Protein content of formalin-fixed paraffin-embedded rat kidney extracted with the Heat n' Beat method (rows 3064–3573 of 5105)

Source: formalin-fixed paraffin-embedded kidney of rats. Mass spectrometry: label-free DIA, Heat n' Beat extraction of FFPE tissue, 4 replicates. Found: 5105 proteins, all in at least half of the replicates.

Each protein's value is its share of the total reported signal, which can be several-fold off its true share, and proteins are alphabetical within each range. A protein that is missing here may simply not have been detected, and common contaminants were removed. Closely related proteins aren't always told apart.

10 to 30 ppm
gene_name,name
AABR07009260.1,
Aamdc,Mth938 domain-containing protein
Aamp,"Angio-associated, migratory cell protein"
Abcb6,ATP-binding cassette sub-family B member 6
Abcf2,ATP binding cassette subfamily F member 2
Abcg3l4,"ATP-binding cassette, subfamily G (WHITE), member 3-like 4"
Abraxas2,"Abraxas 2, BRISC complex subunit"
Acap2,"Arf-GAP with coiled-coil, ANK repeat and PH domain-containing protein 2"
Acbd3,
Acbd4,Acyl-CoA-binding domain-containing protein 4
Acsl3,Fatty acid CoA ligase Acsl3
Adgrg1,Adhesion G-protein coupled receptor G1
Adpgk,ADP-dependent glucokinase
Afm,Afamin
Agk,"Acylglycerol kinase, mitochondrial"
Ago2,Protein argonaute-2
Agps,"Alkyldihydroxyacetonephosphate synthase, peroxisomal"
Akap1,A-kinase anchoring protein 1
Alas1,"5-aminolevulinate synthase, non-specific, mitochondrial"
Aldh1a2,Retinal dehydrogenase 2
Aldh1b1,"Aldehyde dehydrogenase X, mitochondrial"
Alg2,"Alpha-1,3/1,6-mannosyltransferase ALG2"
Amfr,E3 ubiquitin-protein ligase AMFR
Ampd2,AMP deaminase 2
Ankrd13a,Ankyrin repeat domain 13a
Ankrd17,Ankyrin repeat domain-containing protein 17
Ankrd28,Serine/threonine-protein phosphatase 6 regulatory ankyrin repeat subunit A
Anks1a,Ankyrin repeat and sterile alpha motif domain containing 1A
Ap1m2,AP-1 complex subunit mu-2
Ap3s2,Adaptor related protein complex 3 subunit sigma 2
Apcs,Serum amyloid P-component
Aplp2,Amyloid beta precursor like protein 2
Apoc2,Apolipoprotein C-II
Aqr,RNA helicase aquarius
Arf6,ADP-ribosylation factor 6
Arfgap3,ADP-ribosylation factor GTPase-activating protein 3
Arglu1,Arginine and glutamate-rich protein 1
Arih1,RBR-type E3 ubiquitin transferase
Armc10,Armadillo repeat-containing protein 10
Arsa,Arylsulfatase A
Arvcf,Splicing regulator ARVCF
Aspn,
Atg2b,Autophagy related 2B
Atl3,Atlastin GTPase 3
Atxn2,Ataxin 2
Aup1,Lipid droplet-regulating VLDL assembly factor AUP1
Azgp1,Zinc-alpha-2-glycoprotein
Baat,Bile acid-CoA:amino acid N-acyltransferase
Bag5,BAG family molecular chaperone regulator 5
Bcas3,BCAS3 microtubule associated cell migration factor
Bcs1l,Mitochondrial chaperone BCS1
Bloc1s6,Biogenesis of lysosome-related organelles complex 1 subunit 6
Bmp2k,BMP-2 inducible kinase
Bst1,ADP-ribosyl cyclase/cyclic ADP-ribose hydrolase 2
Cacna2d1,Calcium voltage-gated channel auxiliary subunit alpha2delta 1
Camk2a,Calcium/calmodulin-dependent protein kinase II alpha
Capza3,F-actin-capping protein subunit alpha-3
Carmil1,Capping protein regulator and myosin 1 linker 1
Cask,Peripheral plasma membrane protein CASK
Cav1,Caveolin-1
Ccdc90b,"Coiled-coil domain-containing protein 90B, mitochondrial"
Ccdc91,Coiled-coil domain containing 91
Ccz1,"CCZ1 homolog, vacuolar protein trafficking and biogenesis associated"
Cd34,CD34 antigen isoform 2
Cdh5,
Cdh6,Cadherin-6
Cdipt,CDP-diacylglycerol--inositol 3-phosphatidyltransferase
Cdkn1b,Cyclin-dependent kinase inhibitor 1B
Cdkn2aip,CDKN2A interacting protein
Celf2,"CUGBP, Elav-like family member 2"
Cep192,
Cep43,Centrosomal protein 43
Cfd,Complement factor D
Cfhr1,Complement factor H-related 1
Cgref1,Cell growth regulator with EF hand domain protein 1
Chid1,Chitinase domain-containing protein 1
Chmp2b,Charged multivesicular body protein 2B
Chmp6,Charged multivesicular body protein 6
Chordc1,Cysteine and histidine-rich domain-containing protein 1
Chtopl1,Chromatin target of PRMT1-like 1
Ciao2a,
Ciao2b,Cytosolic iron-sulfur assembly component 2B
Ciao3,Cytosolic iron-sulfur assembly component 3
Clgn,Calmegin
Clip1,CAP-GLY domain containing linker protein 1
Clns1a,Methylosome subunit pICln
Cnot3,"CCR4-NOT transcription complex, subunit 3"
Coa7,Cytochrome c oxidase assembly factor 7
Cog2,Conserved oligomeric Golgi complex subunit 2
Cog8,
Col3a1,Collagen alpha-1(III) chain
Commd6,COMM domain-containing protein 6
Commd7,COMM domain containing 7
Coq5,"2-methoxy-6-polyprenyl-1,4-benzoquinol methylase, mitochondrial"
Coq8b,"Atypical kinase COQ8B, mitochondrial"
Cpm,
Cpne7,Copine-7
Cpsf1,Cleavage and polyadenylation specific factor 1
Cpsf7,Cleavage and polyadenylation specificity factor subunit 7
Cr1l,Complement component receptor 1-like protein
Crbn,Protein cereblon
Creb1,Cyclic AMP-responsive element-binding protein 1
Crnkl1,Crooked neck-like protein 1
Crybg3,Crystallin beta-gamma domain containing 3
Cspg4,Chondroitin sulfate proteoglycan 4
Cstf3,Cleavage stimulation factor subunit 3
Ctbp2,C-terminal-binding protein 2
Ctcf,Transcriptional repressor CTCF
Cybb,NADPH oxidase 2
Dcaf8,DDB1- and CUL4-associated factor 8
Dcps,m7GpppX diphosphatase
Dctn4,Dynactin subunit 4
Ddrgk1,DDRGK domain-containing protein 1
Ddx19b,RNA helicase
Ddx42,ATP-dependent RNA helicase DDX42
Dennd4c,DENN domain containing 4C
Denr,Density-regulated protein
Dhx16,Pre-mRNA-splicing factor ATP-dependent RNA helicase DHX16
Diaph2,Diaphanous-related formin 2
Dis3,"DIS3 homolog, exosome endoribonuclease and 3'-5' exoribonuclease"
Dmd,Dystrophin
Dmxl1,DmX-like protein 1
Dmxl2,Dmx-like 2
Dnah17,Dynein axonemal heavy chain 17
Dnajb1,DnaJ heat shock protein family (Hsp40) member B1
Dpt,Dermatopontin
Dsp,Desmoplakin
Dtd2,
Dync2h1,Cytoplasmic dynein 2 heavy chain 1
Dync2i1,Dynein 2 intermediate chain 1
Efemp1,EGF-containing fibulin-like extracellular matrix protein 1
Efnb1,Ephrin-B1
Efr3a,EFR3 homolog A
Eif1ax,Eukaryotic translation initiation factor 4C
Eif2ak2,"Interferon-induced, double-stranded RNA-activated protein kinase"
Eif2b1,Translation initiation factor eIF2B subunit alpha
Eif2b2,Translation initiation factor eIF2B subunit beta
Eif2b3,Translation initiation factor eIF2B subunit gamma
Eif4b,
Emc4,ER membrane protein complex subunit 4
Eml1,Echinoderm microtubule-associated protein-like 1
Eml4,Echinoderm microtubule-associated protein-like 4
Enah,Protein enabled homolog
Enoph1,Enolase-phosphatase E1
ENSRNOG00000065905,
ENSRNOG00000066814,
Entpd1,Ectonucleoside triphosphate diphosphohydrolase 1
Eny2,Transcription and mRNA export factor ENY2
Epb41l5,Band 4.1-like protein 5
Epb42,
Erbin,Erbin
Erc1,ELKS/RAB6-interacting/CAST family member 1
Erlin1,Erlin-1
Etl4,Enhancer trap locus 4
Exoc5,Exocyst complex component 5
Exoc7,Exocyst complex component 7
Exosc10,
Exosc4,Exosome complex component RRP41
Exosc6,Exosome complex component MTR3
Exosc8,Ribosomal RNA-processing protein 43
F12,Coagulation factor XII
Fam107b,Protein FAM107B
Fam114a2,"Family with sequence similarity 114, member A2"
Fam185a,"Family with sequence similarity 185, member A"
Fam98a,Protein FAM98A
Fbn1,Fibrillin-1
Fermt1,FERM domain containing kindlin 1
Fgf1,Fibroblast growth factor 1
Flad1,
Flii,"FLII, actin remodeling protein"
Ftcd,Formimidoyltransferase-cyclodeaminase
Ftl1l2,Ferritin
Get4,Sad1 and UNC84 domain containing 1
Gga1,
Gid8,
Gimap1,
Gipc1,PDZ domain-containing protein GIPC1
Gkap1,G kinase-anchoring protein 1
Glg1,Golgi apparatus protein 1
Glipr2,Golgi-associated plant pathogenesis-related protein 1
Gls2,"Glutaminase liver isoform, mitochondrial"
Glyr1,Cytokine-like nuclear factor N-PAC
Gmds,"GDP-mannose 4,6 dehydratase"
Gmpr,GMP reductase
Gnpnat1,
Golga4,Golgin subfamily A member 4
Gopc,Golgi-associated PDZ and coiled-coil motif-containing protein
Gpm6a,Neuronal membrane glycoprotein M6-a
Gpn1,GPN-loop GTPase
Gpt,Alanine aminotransferase 1
Gramd1b,GRAM domain containing 1B
Gripap1,GRIP1-associated protein 1
Gsk3b,Glycogen synthase kinase-3 beta
Gtf2b,Transcription initiation factor IIB
Gtf2i,General transcription factor II-I
Gtpbp1,GTP-binding protein 1
Gtpbp4,
Gucy1a1,Guanylate cyclase soluble subunit alpha-1
H1f10,H1.10 linker histone
Hacd3,Very-long-chain (3R)-3-hydroxyacyl-CoA dehydratase
Hcls1,Hematopoietic cell specific Lyn substrate 1
Hdac2,Histone deacetylase 2
Hddc2,5'-deoxynucleotidase HDDC2
Hddc3,"Guanosine-3',5'-bis(diphosphate) 3'-pyrophosphohydrolase MESH1"
Hint1l2,Histidine triad nucleotide binding protein 1 like 2
Hook1,Hook microtubule-tethering protein 1
Hpgd,15-hydroxyprostaglandin dehydrogenase [NAD(+)]
Hsd17b11,Estradiol 17-beta-dehydrogenase 11
Hypk,
Idi1,Isopentenyl-diphosphate Delta-isomerase 1
Ifi47,Interferon gamma inducible protein 47
Igfals,Insulin-like growth factor-binding protein complex acid labile subunit
Ighm,Immunoglobulin heavy constant epsilon
Ikbkg,NF-kappa-B essential modulator
Impdh1,Inosine-5'-monophosphate dehydrogenase 1
Inpp1,
Inppl1,"Phosphatidylinositol 3,4,5-trisphosphate 5-phosphatase 2"
Ipo4,Importin 4
Islr,Immunoglobulin superfamily containing leucine-rich repeat protein
Isy1,Pre-mRNA-splicing factor ISY1 homolog
Itih2,Inter-alpha-trypsin inhibitor heavy chain 2
Itprid2,ITPR interacting domain containing 2
Jpt2,Jupiter microtubule associated homolog 2
Kank2,KN motif and ankyrin repeat domain-containing protein 2
Kif21a,Kinesin family member 21A
Kif2a,Kinesin-like protein KIF2A
Kif3a,Kinesin-like protein
Kif3b,Kinesin-like protein
Lgals3,Galectin-3
Lig3,DNA ligase
Lmtk2,non-specific serine/threonine protein kinase
Lnpep,Leucyl-cystinyl aminopeptidase
Loxl1,protein-lysine 6-oxidase
Lratd2,LRAT domain containing 2
Lrrc19,Leucine-rich repeat-containing protein 19
Lrrc40,Leucine rich repeat containing 40
Lrrc57,Leucine-rich repeat-containing protein 57
Lsm6,U6 snRNA-associated Sm-like protein LSm6
Lsr,Lipolysis-stimulated lipoprotein receptor
Lzts3,Leucine zipper tumor suppressor family member 3
Mael,Protein maelstrom homolog
Man2a2,Alpha-mannosidase
Map7d1,MAP7 domain-containing protein 1
Mapk14,Mitogen-activated protein kinase 14
Mapk1ip1l,MAPK-interacting and spindle-stabilizing protein-like
Mapre3,Microtubule-associated protein RP/EB family member 3
Mark2,non-specific serine/threonine protein kinase
Mbnl1,Muscleblind-like splicing regulator 1
Mcm3,DNA replication licensing factor MCM3
Mcrip1,Mapk-regulated corepressor-interacting protein 1
Mcts1,Malignant T-cell-amplified sequence 1
Mdn1,Midasin
Me3,Malic enzyme
Mff,Mitochondrial fission factor
Mfge8,Lactadherin
Mindy3,Ubiquitin carboxyl-terminal hydrolase MINDY
Minpp1,Multiple inositol polyphosphate phosphatase 1
Mlf2,Myeloid leukemia factor 2
Mlst8,Target of rapamycin complex subunit LST8
Mob1a,MOB kinase activator 1A
Mov10,RNA helicase
Mpo,Myeloperoxidase
Mrc1,Macrophage mannose receptor 1
Mrpl3,Large ribosomal subunit protein uL3m
Mrpl32,Large ribosomal subunit protein bL32m
Mrpl48,Mitochondrial ribosomal protein L48
Mrpl51,Large ribosomal subunit protein mL51
Mrps17,
Mrps18a,Mitochondrial ribosomal protein S18A
Mrps6,Small ribosomal subunit protein bS6m
Msh6,DNA mismatch repair protein
Mt-co1,Cytochrome c oxidase subunit 1
Mtfr1l,Mitochondrial fission regulator 1-like
Mtfr2,
Mxra8,Matrix remodeling-associated protein 8
Myadm,Myeloid-associated differentiation marker
Mybbp1a,Myb-binding protein 1A
Naa11,N-alpha-acetyltransferase 11
Naa50,N-alpha-acetyltransferase 50
Naglu,Alpha-N-acetylglucosaminidase
Nav2,Neuron navigator 2
Nbas,NBAS subunit of NRZ tethering complex
Ncbp1,Nuclear cap-binding protein subunit 1
Ncbp2,Nuclear cap-binding protein subunit 2
Nck2,Cytoplasmic protein
Ncoa5,Nuclear receptor coactivator 5
Ndor1,NADPH-dependent diflavin oxidoreductase 1
Ndrg2,Protein NDRG2
Ndufa11,NADH dehydrogenase [ubiquinone] 1 alpha subcomplex subunit 11
Ndufaf2,NADH:ubiquinone oxidoreductase complex assembly factor 2
Ndufaf4,NADH dehydrogenase [ubiquinone] 1 alpha subcomplex assembly factor 4
Ndufaf5,"Arginine-hydroxylase NDUFAF5, mitochondrial"
Ndufs5,NADH dehydrogenase [ubiquinone] iron-sulfur protein 5
Nebl,
Nek9,Serine/threonine-protein kinase Nek9
Nemf,Ribosome quality control complex subunit NEMF
Nfix,Nuclear factor 1
Nherf4,NHERF family PDZ scaffold protein 4
Niban1,Protein Niban 1
Nmi,N-myc (and STAT) interactor
Nob1,RNA-binding protein NOB1
Nphs2,Podocin
Nqo1,NAD(P)H dehydrogenase [quinone] 1
Nsun2,tRNA (cytosine(34)-C(5))-methyltransferase
Ntmt1,N-terminal Xaa-Pro-Lys N-methyltransferase 1
Nubpl,NUBP iron-sulfur cluster assembly factor like
Nudt11,Diphosphoinositol polyphosphate phosphohydrolase 3-alpha
Nudt3,Diphosphoinositol polyphosphate phosphohydrolase 1
Nudt8,
Nudt9,"ADP-ribose pyrophosphatase, mitochondrial"
Nup133,Nucleoporin 133
Nup62,Nuclear pore glycoprotein p62
Nxf1,Nuclear RNA export factor 1
Odr4,Protein odr-4 homolog
Ogfr,Opioid growth factor receptor
Otud6b,ubiquitinyl hydrolase 1
Pacc1,Proton-activated chloride channel
Pacs1,Phosphofurin acidic cluster sorting protein 1
Pam16,Presequence translocase associated motor 16
Papln,Papilin
Pawr,Pro-apoptotic WT1 regulator
Pbdc1,Polysaccharide biosynthesis domain containing 1
Pbxip1,Pre-B-cell leukemia transcription factor-interacting protein 1
Pcdh1,Protocadherin 1
Pcm1,Pericentriolar material 1
Pcolce,Pcolce protein
Pctp,Phosphatidylcholine transfer protein
Pde6d,"Retinal rod rhodopsin-sensitive cGMP 3',5'-cyclic phosphodiesterase subunit delta"
Pdlim2,PDZ and LIM domain protein 2
Pdlim4,PDZ and LIM domain 4
Pdpr,"Pyruvate dehydrogenase phosphatase regulatory subunit, mitochondrial"
Pdxp,Chronophin
Pea15,Astrocytic phosphoprotein PEA-15
Pelp1,"Proline-, glutamic acid- and leucine-rich protein 1"
Pex1,Peroxisomal ATPase PEX1
Pex14,Peroxisomal membrane protein PEX14
Pex19,Peroxisomal biogenesis factor 19
Pex5,Peroxisomal targeting signal 1 receptor
Pfkfb2,"6-phosphofructo-2-kinase/fructose-2,6-bisphosphatase 2"
Phkg1,"Phosphorylase b kinase gamma catalytic chain, skeletal muscle/heart isoform"
Phldb1,Pleckstrin homology-like domain family B member 1
Phldb2,"Pleckstrin homology-like domain, family B, member 2"
Phykpl,5-phosphohydroxy-L-lysine phospho-lyase
Pi4k2a,Phosphatidylinositol 4-kinase type 2-alpha
Pi4ka,Phosphatidylinositol 4-kinase alpha
Pithd1,PITH domain-containing protein 1
Pkn1,Serine/threonine-protein kinase N1
Pkp4,
Plbd1,Phospholipase B-like 1
Plcb1,"1-phosphatidylinositol 4,5-bisphosphate phosphodiesterase beta-1"
Plcg1,"1-phosphatidylinositol 4,5-bisphosphate phosphodiesterase gamma"
Plod3,Multifunctional procollagen lysine hydroxylase and glycosyltransferase LH3
Plxdc2,Plexin domain containing 2
Poglut3,Protein O-glucosyltransferase 3
Polr2h,"DNA-directed RNA polymerases I, II, and III subunit RPABC3"
Polr2i,DNA-directed RNA polymerase subunit
Pon1,Serum paraoxonase/arylesterase 1
Pon3,Serum paraoxonase/lactonase 3
Pop1,"POP1 homolog, ribonuclease P/MRP subunit"
Ppa2,inorganic diphosphatase
Ppfia1,PTPRF interacting protein alpha 1
Ppl,Periplakin
Ppm1h,Protein phosphatase 1H
Ppp4r1,Serine/threonine-protein phosphatase 4 regulatory subunit 1
Ppp6c,Serine/threonine-protein phosphatase 6 catalytic subunit
Prkacb,cAMP-dependent protein kinase catalytic subunit beta
Prkag1,5'-AMP-activated protein kinase subunit gamma-1
Prkar2b,cAMP-dependent protein kinase type II-beta regulatory subunit
Prpf31,
Prpf38a,Pre-mRNA-splicing factor 38B
Prpsap1,Phosphoribosyl pyrophosphate synthase-associated protein 1
Prrc2a,Protein PRRC2A
Prrc2c,Proline-rich coiled-coil 2C
Prune1,Exopolyphosphatase PRUNE1
Prxl2a,Peroxiredoxin-like 2A
Psip1,PC4 and SFRS1-interacting protein
Ptcd3,Small ribosomal subunit protein mS39
Ptgfrn,Prostaglandin F2 receptor negative regulator
Ptma,Prothymosin alpha
Ptpn12,Tyrosine-protein phosphatase non-receptor type 12
Ptpn23,Tyrosine-protein phosphatase non-receptor type 23
Ptpra,Receptor-type tyrosine-protein phosphatase alpha
Pts,6-pyruvoyl tetrahydrobiopterin synthase
Pygl,"Glycogen phosphorylase, liver form"
Q5M951,UPF0688 protein C1orf174 homolog
Rabgap1,Rab GTPase-activating protein 1
Rabgap1l,RAB GTPase activating protein 1-like
Rae1,mRNA export factor
Rai14,Ankycorbin
Ranbp2,E3 SUMO-protein ligase RanBP2
Ranbp3,RAN binding protein 3
Rap1gds1,Rap1 GTPase-GDP dissociation stimulator 1
Rbbp5,Retinoblastoma-binding protein 5
Rbm5,RNA-binding protein 5
Rbpms2,"RNA binding protein, mRNA processing factor 2"
Rdh11,NADP-retinol dehydrogenase
Rexo2,"Oligoribonuclease, mitochondrial"
Rfk,
Rhpn1,"Rhophilin, Rho GTPase binding protein 1"
Ric8a,Chaperone Ric-8A
Rig1,RNA helicase
Rmnd1,
Rnasek,BPTF-associated chromatin complex component 1
Rnf7,
Rnmt,mRNA cap guanine-N(7) methyltransferase
Rnps1,RNA-binding protein with serine-rich domain 1
Rogdi,Protein rogdi homolog
Rps2-ps17,40S ribosomal protein S2
Rrm2b,ribonucleoside-diphosphate reductase
Sbspon,"Somatomedin B and thrombospondin, type 1 domain containing"
Scaf4,SR-related CTD-associated factor 4
Scfd1,Sec1 family domain-containing protein 1
Scml2,Scm polycomb group protein like 2
Sco1,
Scyl2,SCY1-like protein 2
Sdcbp,Syntenin-1
Sec61a1,Protein transport protein Sec61 subunit alpha isoform 1
Sec61a2,SEC61 translocon subunit alpha 2
Serpina3m,Serpin family A member 3M
Setd3,Actin-histidine N-methyltransferase
Setd7,Histone-lysine N-methyltransferase SETD7
Sgpl1,Sphingosine-1-phosphate lyase 1
Sh3tc1,SH3 domain and tetratricopeptide repeats 1
Sil1,Nucleotide exchange factor SIL1
Skic3,SKI3 subunit of superkiller complex
Slc12a7,Solute carrier family 12 member 7
Slc29a1,Equilibrative nucleoside transporter 1
Slc34a3,Sodium-dependent phosphate transport protein 2C
Slc5a10,Sodium/mannose cotransporter SLC5A10
Slmap,Sarcolemmal membrane-associated protein
Smarcd2,SWI/SNF-related matrix-associated actin-dependent regulator of chromatin subfamily D member 2
Smarce1,SWI/SNF-related matrix-associated actin-dependent regulator of chromatin subfamily E member 1
Smpd2,Sphingomyelin phosphodiesterase 2
Smtn,Smoothelin
Snapin,SNARE-associated protein Snapin
Sncg,"Synuclein, gamma"
Snw1,SNW domain-containing protein 1
Snx7,Sorting nexin 7
Sort1,Sortilin
Spats2,"Spermatogenesis associated, serine-rich 2"
Srgap2,SLIT-ROBO Rho GTPase-activating protein 2
Srpk1,SRSF protein kinase 1
Ssrp1,FACT complex subunit SSRP1
Stam,Signal transducing adaptor molecule
Stam2,Signal transducing adapter molecule 2
Stat2,
Stim1,Stromal interaction molecule 1
Stk4,Serine/threonine kinase 4
Strn3,Striatin-3
Stx4,Syntaxin 4
Stx6,Syntaxin-6
Stx8,Syntaxin-8
Supt5h,Transcription elongation factor SPT5
Supv3l1,"ATP-dependent RNA helicase SUPV3L1, mitochondrial"
Syne1,Spectrin repeat containing nuclear envelope protein 1
Taok3,Serine/threonine-protein kinase TAO3
Tap2,Antigen peptide transporter 2
Tbc1d10b,"TBC1 domain family, member 10b"
Tbc1d15,"TBC1 domain family, member 15"
Tbpl1,TATA box-binding protein-like 1
Tbrg4,FAST kinase domain-containing protein 4
Tcaim,"T-cell activation inhibitor, mitochondrial"
Tdrd7,Tudor domain-containing protein 7
Ten1,TEN1 subunit of CST complex
Tgfb1i1,Transforming growth factor beta-1-induced transcript 1 protein
Thrap3,Thyroid hormone receptor-associated protein 3
Timm21,Mitochondrial import inner membrane translocase subunit Tim21
Tiprl,TIP41-like protein
Tjp3,
Tln2,
Tm9sf2,Transmembrane 9 superfamily member 2
Tm9sf3,Transmembrane 9 superfamily member
Tmed5,LRRG00120
Tmem126a,Transmembrane protein 126A
Tmppe,Transmembrane protein with metallophosphoesterase domain
Tmt1a,Thiol methyltransferase 1A
Tmtc3,dolichyl-phosphate-mannose--protein mannosyltransferase
Tnxb,Tenascin XB
Tor1aip2,Torsin-1A-interacting protein 2
Tradd,Tumor necrosis factor receptor type 1-associated DEATH domain protein
Trappc13,Trafficking protein particle complex subunit 13
Trim21,E3 ubiquitin-protein ligase TRIM21
Trim32,
Triobp,TRIO and F-actin binding protein
Trip10,Cdc42-interacting protein 4
Trpv4,Transient receptor potential cation channel subfamily V member 4
Twf2,Twinfilin actin-binding protein 2
U2surp,U2 snRNP-associated SURP domain containing
Uba7,Ubiquitin-like modifier activating enzyme 7
Ube2g1,Ubiquitin-conjugating enzyme E2 G1
Ubxn7,UBX domain-containing protein 7
Usp24,ubiquitinyl hydrolase 1
Usp39,Ubiquitin carboxyl-terminal hydrolase 39
Vac14,Protein VAC14 homolog
Vapa,Vesicle-associated membrane protein-associated protein A
Vps28,Vacuolar protein sorting-associated protein 28 homolog
Vps37c,VPS37C subunit of ESCRT-I
Vwf,von Willebrand factor
Washc1,WASH complex subunit 1
Washc5,WASH complex subunit 5
Wdr26,WD repeat-containing protein 26
Wdr48,WD repeat-containing protein 48
Wdr91,WD repeat-containing protein 91
Wipi2,WD repeat domain phosphoinositide-interacting protein 2
Wwp1,NEDD4-like E3 ubiquitin-protein ligase WWP1
Xrcc1,DNA repair protein XRCC1
Yme1l1,ATP-dependent zinc metalloprotease YME1L1
Zcchc8,
Zfr,Zinc finger RNA-binding protein
Zng1,Zinc-regulated GTPase metalloprotein activator 1